# hscB Co-chaperone protein HscB, Proteus mirabilis [B4EZU5]

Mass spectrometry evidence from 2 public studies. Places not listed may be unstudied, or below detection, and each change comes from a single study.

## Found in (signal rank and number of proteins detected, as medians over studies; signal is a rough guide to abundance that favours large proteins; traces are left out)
cultured cells — no. 830 of 1700 (1 study)
biofilm (Proteus mirabilis with Escherichia coli with Enterococcus faecalis) — no. 3400 of 5700 (1 study)
biofilm (Proteus mirabilis with Enterococcus faecalis) — no. 3200 of 5000 (1 study)
biofilm (Proteus mirabilis with Escherichia coli) — no. 3500 of 5300 (1 study)